Title: Protein argonaute 5 (AGO5), Arabidopsis thaliana

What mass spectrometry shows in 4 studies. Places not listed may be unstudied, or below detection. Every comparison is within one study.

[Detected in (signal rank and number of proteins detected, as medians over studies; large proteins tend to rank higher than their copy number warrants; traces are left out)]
embryo; rank 230 of 1900 (1 study)
mature pollen; rank 520 of 3700 (1 study)
cell suspension culture; rank 890 of 4800 (1 study)

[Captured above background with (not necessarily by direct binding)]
GFP-AGO1 pull-down vs Col-0 (no GFP) control pull-down, both after 1 h at 37°C [anti-GFP pull-downs from Arabidopsis thaliana seedlings]: quantified only in GFP-AGO1 bait (n=4)